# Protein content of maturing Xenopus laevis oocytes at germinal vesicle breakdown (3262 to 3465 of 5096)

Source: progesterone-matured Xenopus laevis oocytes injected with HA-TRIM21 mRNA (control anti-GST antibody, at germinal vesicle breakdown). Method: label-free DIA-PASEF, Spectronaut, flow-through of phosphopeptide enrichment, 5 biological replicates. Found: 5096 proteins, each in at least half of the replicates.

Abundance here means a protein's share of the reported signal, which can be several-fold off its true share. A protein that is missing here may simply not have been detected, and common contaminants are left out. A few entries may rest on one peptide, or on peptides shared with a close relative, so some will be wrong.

| rank | gene | accession | description | share (ppm) | detected in |
| --- | --- | --- | --- | --- | --- |
| 3262 | XELAEV_18018631mg | A0A974HU47 | Peptidyl-prolyl cis-trans isomerase | 22 | 5/5 |
| 3263 | cep55.L | A0A8J1L538 | Centrosomal protein of 55 kDa isoform X1 | 22 | 5/5 |
| 3264 | rap1b | Q7ZXH7 | Ras-related protein Rap-1b | 22 | 5/5 |
| 3265 | diablo | A4GZV0 | Diablo homolog, mitochondrial | 22 | 5/5 |
| 3266 | dpy30.L | A0A1L8G7T8 | protein dpy-30 homolog | 22 | 5/5 |
| 3267 | LOC108698037 | A0A1L8HTI4 | Ras-related protein Rab-28 | 22 | 5/5 |
| 3268 | XELAEV_18033151mg | A0A974HDR5 | Dynein light intermediate chain | 22 | 5/5 |
| 3269 | XELAEV_18046110mg | A0A974BT16 | Vesicle-fusing ATPase | 22 | 5/5 |
| 3270 | rab9a.L | A0A974HYJ5 | Ras-related protein Rab-9A | 22 | 5/5 |
| 3271 | nars2.S | A0A1L8HB52 | asparagine--tRNA ligase | 22 | 5/5 |
| 3272 | dhx36.L | A0A1L8GAK8 | RNA helicase | 22 | 5/5 |
| 3273 | capza2.L | A0A8J0UNE9 | F-actin-capping protein subunit alpha | 22 | 5/5 |
| 3274 | prrc1-a | A6H8J1 | Protein PRRC1-A | 22 | 5/5 |
| 3275 | arl1.S | A0A8J0UMR3 | ADP-ribosylation factor-like protein 1 | 22 | 5/5 |
| 3276 | klc1.L | A0A1L8FA06 | Kinesin light chain | 22 | 5/5 |
| 3277 | XELAEV_18045335mg | A0A974H466 | DNA-directed RNA polymerase III subunit RPC5 C-terminal domain-containing protein | 22 | 5/5 |
| 3278 | XELAEV_18045528mg | A0A974H4C4 | U3 small nucleolar RNA-associated protein 13 C-terminal domain-containing protein | 22 | 5/5 |
| 3279 | prmt6 | Q68EZ3 | Protein arginine N-methyltransferase 6 | 22 | 5/5 |
| 3280 | cdk2 | P23437 | Cyclin-dependent kinase 2 | 22 | 5/5 |
| 3281 | cst7.S | A0A8J0VBV8 | Cystatin-F | 22 | 5/5 |
| 3282 | h1-8.L | A0A1L8GPI9 | Protein B4-like | 22 | 5/5 |
| 3283 | ndufaf5.L | A0A1L8G745 | Arginine-hydroxylase NDUFAF5, mitochondrial | 22 | 5/5 |
| 3284 | uggt1.L | A0A1L8GB77 | UDP-glucose:glycoprotein glucosyltransferase 1 isoform X1 | 22 | 5/5 |
| 3285 | tradd | Q32NG6 | Tumor necrosis factor receptor type 1-associated DEATH domain protein | 22 | 5/5 |
| 3286 | naa35.L | A0A1L8HYS1 | N-alpha-acetyltransferase 35, NatC auxiliary subunit | 22 | 5/5 |
| 3287 | XB5953084.L | A0A8J0VK45 | Kinesin-like protein | 22 | 5/5 |
| 3288 | mindy1.S | A0A1L8F4Q2 | Ubiquitin carboxyl-terminal hydrolase | 22 | 5/5 |
| 3289 | bag1.L | A0A1L8FXB3 | BAG family molecular chaperone regulator 1 isoform X1 | 21 | 5/5 |
| 3290 | stat3.1 | Q9PVX8 | Signal transducer and activator of transcription 3.1 | 21 | 5/5 |
| 3291 | plec.S | A0A1L8FU77 | Plectin isoform X8 | 21 | 5/5 |
| 3292 | kdm3a-b | Q5HZN1 | Lysine-specific demethylase 3A-B | 21 | 4/5 |
| 3293 | iqgap3.L | A0A1L8FCB5 | Ras GTPase-activating-like protein IQGAP3 | 21 | 5/5 |
| 3294 | plrg1.S | A0A1L8HLS8 | Pleiotropic regulator 1 | 21 | 5/5 |
| 3295 | mrpl30.S | A0A1L8H8R4 | Large ribosomal subunit protein uL30m | 21 | 5/5 |
| 3296 | XELAEV_18016359mg | A0A974DJP1 | Alpha-1,3-glucosyltransferase | 21 | 5/5 |
| 3297 | fam184a.L | A0A8J1KLI1 | Family with sequence similarity 184 member A L homeolog isoform X1 | 21 | 4/5 |
| 3298 | naa20 | Q7ZXR3 | N-alpha-acetyltransferase 20 | 21 | 5/5 |
| 3299 | adprh.L | A0A8J1LUF4 | Protein ADP-ribosylarginine hydrolase isoform X2 | 21 | 5/5 |
| 3300 | smc1a | O93308 | Structural maintenance of chromosomes protein 1A | 21 | 5/5 |
| 3301 | smarcd3.S | A0A1L8EL76 | SWI/SNF related, matrix associated, actin dependent regulator of chromatin, subfamily d, member 3 S homeolog isoform X1 | 21 | 5/5 |
| 3302 | nt5dc2.L | A0A8J0PQ66 | 5'-nucleotidase domain containing 2 | 21 | 5/5 |
| 3303 | cln8.S | A0A1L8G3F6 | Protein CLN8 | 21 | 4/5 |
| 3304 | ppp2r5c.S | A0A1L8F036 | Serine/threonine-protein phosphatase 2A 56 kDa regulatory subunit gamma isoform isoform X2 | 21 | 5/5 |
| 3305 | kcnab2 | Q9PTM5 | Voltage-gated potassium channel subunit beta-2 | 21 | 5/5 |
| 3306 | dnajc13.S | A0A1L8FRK8 | DnaJ homolog subfamily C member 13 isoform X2 | 21 | 5/5 |
| 3307 | agfg1.L | A0A1L8GBF8 | Arf-GAP domain and FG repeat-containing protein 1 isoform X2 | 21 | 5/5 |
| 3308 | XELAEV_18046845mg | A0A974BTU7 | cAMP-dependent protein kinase type I-alpha regulatory subunit | 21 | 5/5 |
| 3309 | XELAEV_18039531mg | A0A974C7R6 | AAA+ ATPase domain-containing protein | 21 | 5/5 |
| 3310 | XELAEV_18007559mg | A0A974E3B6 | Dynein light chain | 21 | 5/5 |
| 3311 | prkacb.S | A0A1L8GFG6 | cAMP-dependent protein kinase | 21 | 5/5 |
| 3312 | XELAEV_18011191mg | A0A974HX71 | Cystathionine beta-synthase | 21 | 5/5 |
| 3313 | h2a.zl1/h2az2 | P70094 | Histone H2A.Z-like | 21 | 5/5 |
| 3314 | lactb2 | Q5XGR8 | Endoribonuclease LACTB2 | 21 | 5/5 |
| 3315 | gmppa-b/gmppa-a | Q66KG5 | Mannose-1-phosphate guanyltransferase alpha-B | 21 | 5/5 |
| 3316 | ubxn1-a | Q6IP50 | UBX domain-containing protein 1-A | 21 | 5/5 |
| 3317 | saal1 | Q6DCP5 | Protein saal1 | 21 | 5/5 |
| 3318 | bud31 | P12805 | Protein BUD31 homolog | 21 | 5/5 |
| 3319 | chm.L | Q6P7I1 | Rab proteins geranylgeranyltransferase component A | 21 | 5/5 |
| 3320 | rccd1.L | A0A1L8H0S9 | RCC1 domain containing 1 L homeolog isoform X1 | 21 | 5/5 |
| 3321 | serbp1.L | A0A1L8GLU2 | Plasminogen activator inhibitor 1 RNA-binding protein isoform X1 | 21 | 5/5 |
| 3322 | ubfd1.L | A0A1L8EYB4 | Ubiquitin domain-containing protein UBFD1 | 21 | 5/5 |
| 3323 | lmf2 | Q7ZWN0 | Lipase maturation factor 2 | 21 | 5/5 |
| 3324 | dctd.L | A0A8J0UC55 | dCMP deaminase | 21 | 5/5 |
| 3325 | ogdhl | Q68EW0 | 2-oxoglutarate dehydrogenase-like, mitochondrial | 21 | 5/5 |
| 3326 | dhx32 | Q5XH12 | Putative pre-mRNA-splicing factor ATP-dependent RNA helicase DHX32 | 21 | 3/5 |
| 3327 | prpf4.L | A0A1L8F5Q2 | Pre-mRNA processing factor 4 L homeolog isoform X1 | 21 | 5/5 |
| 3328 | phax.S | A0A8J0U004 | Phosphorylated adapter RNA export protein | 21 | 5/5 |
| 3329 | tcn2.L | A0A1L8I1B1 | Transcobalamin-2 | 21 | 5/5 |
| 3330 | vps37a.S | A0A8J1LER8 | Uncharacterized protein LOC100036869 isoform X1 | 21 | 5/5 |
| 3331 | XELAEV_18043053mg | A0A974H1Y6 | GDP-fucose protein O-fucosyltransferase 1 | 21 | 5/5 |
| 3332 | tvp23b.L | A0A8J0TSJ3 | Golgi apparatus membrane protein TVP23 homolog | 21 | 5/5 |
| 3333 | uqcrb.S | A0A974HEE8 | Cytochrome b-c1 complex subunit 7 | 21 | 5/5 |
| 3334 | mrps24-b/mrps24-a | Q3B8K3 | Small ribosomal subunit protein uS3mB | 21 | 5/5 |
| 3335 | slc25a3.L | A0A8J0UF09 | Solute carrier family 25 member 3 | 21 | 4/5 |
| 3336 | LOC108714373 | A0A8J0V2S6 | Polypyrimidine tract-binding protein 2 isoform X1 | 21 | 5/5 |
| 3337 | mt-co2 | P00407 | Cytochrome c oxidase subunit 2 | 21 | 5/5 |
| 3338 | anp32b | Q8AVC1 | Acidic leucine-rich nuclear phosphoprotein 32 family member B | 21 | 5/5 |
| 3339 | dusp12.L | A0A1L8G7J0 | protein-tyrosine-phosphatase | 21 | 5/5 |
| 3340 | scyl1 | Q561M0 | N-terminal kinase-like protein | 21 | 5/5 |
| 3341 | atp5pb.S | A0A974DI65 | ATP synthase subunit b | 21 | 5/5 |
| 3342 | XELAEV_18042820mg | A0A974C4Y4 | Peroxisomal biogenesis factor 19 | 21 | 5/5 |
| 3343 | anapc4.L | A0A1L8HTH1 | Anaphase-promoting complex subunit 4 | 21 | 5/5 |
| 3344 | XELAEV_18006338mg | A0A974DYP9 | Matrin-type domain-containing protein | 21 | 5/5 |
| 3345 | XB5807236.L | A0A8J0UBR8 | Uncharacterized protein LOC399015 isoform X1 | 21 | 5/5 |
| 3346 | cap2.L | A0A1L8FY47 | Adenylyl cyclase-associated protein | 21 | 5/5 |
| 3347 | urm1.S | A0A8J0TQW3 | Ubiquitin-related modifier 1 | 21 | 5/5 |
| 3348 | hspa2.L | Q6GMF1 | Heat shock protein family A (Hsp70) member 2 L homeolog | 21 | 5/5 |
| 3349 | parg.L | A0A8J1L4R9 | poly(ADP-ribose) glycohydrolase | 21 | 5/5 |
| 3350 | nubp2 | Q6DEE4 | Cytosolic Fe-S cluster assembly factor nubp2 | 21 | 5/5 |
| 3351 | pip4k2c.L | A0A1L8HI43 | Phosphatidylinositol 5-phosphate 4-kinase type-2 gamma | 21 | 5/5 |
| 3352 | myef2.S | A0A1L8GSZ0 | Myelin expression factor 2 isoform X1 | 21 | 5/5 |
| 3353 | MGC85221 | A0A8J0TIH6 | Glia maturation factor | 21 | 5/5 |
| 3354 | XELAEV_18041377mg | A0A974C238 | NPC intracellular cholesterol transporter 2 | 21 | 5/5 |
| 3355 | grb2-b | Q6GPJ9 | Growth factor receptor-bound protein 2-B | 21 | 4/5 |
| 3356 | XELAEV_18035167mg | A0A974HC75 | Amine oxidase domain-containing protein | 21 | 5/5 |
| 3357 | galns.L | A0A8J1MU86 | N-acetylgalactosamine-6-sulfatase | 21 | 5/5 |
| 3358 | gale.L | A0A974DNG7 | UDP-glucose 4-epimerase | 21 | 5/5 |
| 3359 | dnaaf2 | B1H1W9 | Protein kintoun | 21 | 5/5 |
| 3360 | znf622.L | A0A8J1KV82 | Zinc finger protein 622 L homeolog isoform X1 | 21 | 5/5 |
| 3361 | apmap.L | A0A1L8G7U4 | Adipocyte plasma membrane-associated protein | 21 | 5/5 |
| 3362 | p4ha1.L | A0A1L8FJT6 | Prolyl 4-hydroxylase subunit alpha-1 | 21 | 5/5 |
| 3363 | h6pd.S | A0A1L8FG43 | GDH/6PGL endoplasmic bifunctional protein isoform X1 | 21 | 5/5 |
| 3364 | gnb1 | P79959 | Guanine nucleotide-binding protein G(I)/G(S)/G(T) subunit beta-1 | 20 | 5/5 |
| 3365 | sil1 | Q6NUA7 | Nucleotide exchange factor SIL1 | 20 | 5/5 |
| 3366 | mat2a.S | A0A1L8GRZ7 | S-adenosylmethionine synthase | 20 | 5/5 |
| 3367 | vwa5b2.L | A0A8J0V8I0 | von Willebrand factor A domain-containing protein 5B2 isoform X1 | 20 | 5/5 |
| 3368 | pdpk1.L | A0A8J0TT69 | 3-phosphoinositide-dependent protein kinase 1 | 20 | 5/5 |
| 3369 | med22 | Q6GQ95 | Mediator of RNA polymerase II transcription subunit 22 | 20 | 5/5 |
| 3370 | LOC108707086 | A0A1L8HQ32 | G protein-coupled receptor kinase | 20 | 5/5 |
| 3371 | LOC108695783 | A0A8J1L7B7 | Microsomal triglyceride transfer protein isoform X2 | 20 | 5/5 |
| 3372 | xirp2.S | A0A8J0U0F1 | Xin actin-binding repeat-containing protein 2 isoform X3 | 20 | 5/5 |
| 3373 | ighmbp2.L | A0A1L8GJ95 | DNA helicase | 20 | 5/5 |
| 3374 | XELAEV_18037410mg | A0A974HA54 | Ubiquitin conjugation factor E4 A | 20 | 5/5 |
| 3375 | LOC108701243 | A0A1L8EV75 | Protein mono-ADP-ribosyltransferase PARP14 isoform X1 | 20 | 5/5 |
| 3376 | dynlt1.L | A0A1L8G8P0 | Dynein light chain Tctex-type 1 L homeolog | 20 | 5/5 |
| 3377 | atp5po.S | A0A1L8H5G8 | ATP synthase subunit O, mitochondrial | 20 | 5/5 |
| 3378 | LOC733154 | Q5FWX3 | Ubiquitin carboxyl-terminal hydrolase | 20 | 5/5 |
| 3379 | XELAEV_18017783mg | A0A974DE98 | Putative adhesin domain-containing protein | 20 | 5/5 |
| 3380 | xpo5.S | A0A1L8G0T7 | Exportin-5 isoform X2 | 20 | 5/5 |
| 3381 | calhm2.S | A0A1L8FEG6 | calcium homeostasis modulator 2 S homeolog isoform X1 | 20 | 5/5 |
| 3382 | bckdhb.S | A0A8J0VDA7 | 3-methyl-2-oxobutanoate dehydrogenase (2-methylpropanoyl-transferring) | 20 | 5/5 |
| 3383 | snw1.L | A0A8J0TKF2 | SNW domain-containing protein 1 | 20 | 5/5 |
| 3384 | nomo3.L | A0A1L8EXK5 | NODAL modulator 3 L homeolog isoform X1 | 20 | 5/5 |
| 3385 | LOC108697469 | A0A8J0TEU1 | Cartilage acidic protein 1 isoform X2 | 20 | 5/5 |
| 3386 | XELAEV_18034881mg | A0A974CEV0 | Srp40 C-terminal domain-containing protein | 20 | 5/5 |
| 3387 | parn | Q90ZA1 | Poly(A)-specific ribonuclease PARN | 20 | 5/5 |
| 3388 | slc4a1ap.S | A0A8J1KS44 | Kanadaptin isoform X2 | 20 | 5/5 |
| 3389 | lancl1.L | A0A1L8EWQ2 | Glutathione S-transferase LANCL1 | 20 | 5/5 |
| 3390 | XELAEV_18028914mg | A0A974CS04 | Galectin | 20 | 4/5 |
| 3391 | adam10 | Q8JIY1 | Disintegrin and metalloproteinase domain-containing protein 10 | 20 | 5/5 |
| 3392 | gle1.L | A0A8J1LHY4 | mRNA export factor GLE1 | 20 | 5/5 |
| 3393 | elp4 | Q5XG58 | Elongator complex protein 4 | 20 | 5/5 |
| 3394 | XELAEV_18043091mg | A0A974BWE4 | 2',3'-cyclic-nucleotide 3'-phosphodiesterase | 20 | 5/5 |
| 3395 | cyria.S | A0A8J0VE25 | CYFIP-related Rac1 interactor A | 20 | 5/5 |
| 3396 | ints13 | Q6GLY5 | Integrator complex subunit 13 | 20 | 5/5 |
| 3397 | dnaaf10 | Q5M7F6 | Dynein axonemal assembly factor 10 | 20 | 5/5 |
| 3398 | yipf2.S | A0A8J1MPA1 | Protein YIPF | 20 | 5/5 |
| 3399 | nuggc.L | A0A8J0VKQ5 | Uncharacterized protein nuggc.L isoform X1 | 20 | 5/5 |
| 3400 | setd6 | Q6INM2 | N-lysine methyltransferase setd6 | 20 | 5/5 |
| 3401 | XELAEV_18011875mg | A0A974DLJ6 | ATP synthase subunit b | 20 | 5/5 |
| 3402 | MGC107841.L | A0A1L8I0E0 | Uncharacterized protein LOC446287 isoform X1 | 20 | 5/5 |
| 3403 | arf6 | P51645 | ADP-ribosylation factor 6 | 20 | 5/5 |
| 3404 | sbds.L | A0A1L8HG71 | Ribosome maturation protein SBDS | 20 | 5/5 |
| 3405 | tnpo2.S | A0A8J0U4Y5 | Uncharacterized protein LOC495010 isoform X1 | 20 | 5/5 |
| 3406 | pgls.L | A0A1L8H2P3 | 6-phosphogluconolactonase | 20 | 5/5 |
| 3407 | kifap3.S | A0A1L8GGU9 | Kinesin-associated protein 3 | 20 | 5/5 |
| 3408 | phactr4.L | A0A1L8HE88 | Phosphatase and actin regulator 4 | 20 | 5/5 |
| 3409 | npm3.S | A0A974CBQ7 | Nucleoplasmin core domain-containing protein | 20 | 5/5 |
| 3410 | cstf1.S | A0A974BSS2 | Cleavage stimulation factor 50 kDa subunit | 20 | 5/5 |
| 3411 | psme3.S | A0A8J0TQP6 | Proteasome activator complex subunit 3 | 20 | 5/5 |
| 3412 | anapc7.S | A0A8J1LSR9 | Anaphase promoting complex subunit 7 S homeolog isoform X1 | 20 | 5/5 |
| 3413 | smarca4.S | Q4VQ79 | Brg1 | 20 | 5/5 |
| 3414 | mrpl57.S | A0A1L8G184 | Ribosomal protein 63, mitochondrial isoform X1 | 20 | 5/5 |
| 3415 | LOC108712283 | A0A8J1MRF9 | Serine/threonine-protein phosphatase | 20 | 5/5 |
| 3416 | pklr.L | Q6PA20 | Pyruvate kinase | 20 | 5/5 |
| 3417 | fnbp1.L | A0A8J1LEI3 | Formin-binding protein 1 homolog isoform X3 | 20 | 5/5 |
| 3418 | ddhd2.L | A0A1L8H287 | Phospholipase DDHD2 isoform X2 | 20 | 5/5 |
| 3419 | XELAEV_18034317mg | A0A974CEA0 | MRH domain-containing protein | 20 | 5/5 |
| 3420 | p4ha1.S | A0A1L8FF08 | Prolyl 4-hydroxylase subunit alpha-1 | 20 | 5/5 |
| 3421 | enah.S | A0A1L8G107 | ENAH, actin regulator S homeolog isoform X1 | 20 | 5/5 |
| 3422 | ndufs7.L | A0A8J0UET0 | NADH dehydrogenase [ubiquinone] iron-sulfur protein 7, mitochondrial | 20 | 5/5 |
| 3423 | fdx1.S | A0A1L8HAV0 | Adrenal ferredoxin | 20 | 4/5 |
| 3424 | XELAEV_18025263mg | A0A974HLY3 | UBX domain-containing protein | 20 | 5/5 |
| 3425 | nhej1.S | A0A1L8ENT6 | Non-homologous end-joining factor 1 | 20 | 5/5 |
| 3426 | rpl12.S | A0A974C3F7 | Large ribosomal subunit protein uL11 | 20 | 5/5 |
| 3427 | zswim9.L | A0A8J0TBE7 | Uncharacterized protein zswim9.L isoform X1 | 20 | 5/5 |
| 3428 | XELAEV_18016802mg | A0A974DCI6 | NADH dehydrogenase [ubiquinone] 1 alpha subcomplex subunit 9, mitochondrial | 20 | 5/5 |
| 3429 | coq8a.S | A0A1L8G0Y4 | Atypical kinase COQ8A, mitochondrial | 20 | 5/5 |
| 3430 | wdr11.L | A0A1L8FIZ6 | WD repeat-containing protein 11 | 20 | 5/5 |
| 3431 | uevld.L | A0A1L8GI47 | Ubiquitin-conjugating enzyme E2-like isoform X1 | 20 | 5/5 |
| 3432 | creg1.L | A0A1L8HC47 | protein CREG1 isoform X1 | 20 | 5/5 |
| 3433 | XELAEV_18032014mg | A0A974CR04 | Transcription elongation factor | 20 | 5/5 |
| 3434 | kpna4.S | A0A974CUE5 | Importin subunit alpha | 20 | 5/5 |
| 3435 | LOC108703911 | A0A8J0U457 | NFATC2-interacting protein | 20 | 5/5 |
| 3436 | rps6ka2.S | A0A8J0VC88 | Ribosomal protein S6 kinase | 20 | 5/5 |
| 3437 | dclre1a.L | A0A8J0T8M2 | DNA cross-link repair 1A protein | 20 | 5/5 |
| 3438 | krt7 | P16878 | Keratin, type II cytoskeletal 7 | 20 | 5/5 |
| 3439 | limch1.L | A0A1L8HTL4 | LIM and calponin homology domains-containing protein 1 isoform X1 | 20 | 5/5 |
| 3440 | nampt.S | A0A8J1MP05 | Nicotinamide phosphoribosyltransferase | 20 | 4/5 |
| 3441 | nol9.L | A0A1L8FMH5 | Polynucleotide 5'-hydroxyl-kinase NOL9 | 20 | 5/5 |
| 3442 | dnajc2.L | A0A8J0URD6 | DnaJ homolog subfamily C member 2 | 19 | 5/5 |
| 3443 | odc1-a | P27120 | Ornithine decarboxylase 1 | 19 | 5/5 |
| 3444 | eps15l1.L | A0A8J0UU09 | Epidermal growth factor receptor substrate 15-like 1 isoform X4 | 19 | 5/5 |
| 3445 | LOC108714034 | A0A1L8GKT1 | Glycine cleavage system H protein | 19 | 5/5 |
| 3446 | lamtor5 | Q6IRS2 | Ragulator complex protein LAMTOR5 | 19 | 5/5 |
| 3447 | MGC83521 | A0A1L8G1B1 | Deoxyribonuclease tatdn3-B isoform X1 | 19 | 5/5 |
| 3448 | aip.L | A0A1L8FKJ6 | AH receptor-interacting protein | 19 | 5/5 |
| 3449 | guk1.L | A0A1L8FUZ6 | guanylate kinase | 19 | 5/5 |
| 3450 | XELAEV_18023296mg | A0A974D6C1 | Calponin | 19 | 5/5 |
| 3451 | sptbn2.L | A0A8J0UZX7 | Spectrin beta chain | 19 | 5/5 |
| 3452 | baz1b.L | A0A1L8HDI8 | Tyrosine-protein kinase BAZ1B | 19 | 5/5 |
| 3453 | vldlr.L | A0A1L8HY46 | Very low-density lipoprotein receptor isoform X1 | 19 | 5/5 |
| 3454 | txlna.L | A0A1L8HFL6 | Alpha-taxilin isoform X2 | 19 | 5/5 |
| 3455 | XELAEV_18023894mg | A0A974D5U9 | PRKCA-binding protein | 19 | 5/5 |
| 3456 | ndufb9.L | A0A1L8FZY9 | NADH dehydrogenase [ubiquinone] 1 beta subcomplex subunit 9 | 19 | 5/5 |
| 3457 | nup188.S | A0A1L8F1N1 | Nucleoporin NUP188 | 19 | 5/5 |
| 3458 | XELAEV_18013364mg | A0A974HZD4 | EF-hand domain-containing protein | 19 | 5/5 |
| 3459 | cert1.S | A0A1L8HRD5 | Ceramide transfer protein | 19 | 5/5 |
| 3460 | kdm3b.S | A0A1L8GUW7 | Lysine-specific demethylase | 19 | 5/5 |
| 3461 | chchd10.L | A0A1L8HX58 | Coiled-coil-helix-coiled-coil-helix domain-containing protein 10, mitochondrial | 19 | 5/5 |
| 3462 | XELAEV_18014265mg | A0A974HV93 | ATP synthase-coupling factor 6, mitochondrial | 19 | 5/5 |
| 3463 | tle4.S | A0A1L8HP89 | Transducin-like enhancer protein 4 isoform X2 | 19 | 5/5 |
| 3464 | tiam1.L | A0A8J0U5C7 | T-lymphoma invasion and metastasis-inducing protein 1 isoform X1 | 19 | 5/5 |
| 3465 | LOC108700221 | A0A8J0TNX5 | HAUS augmin-like complex subunit 3 isoform X1 | 19 | 5/5 |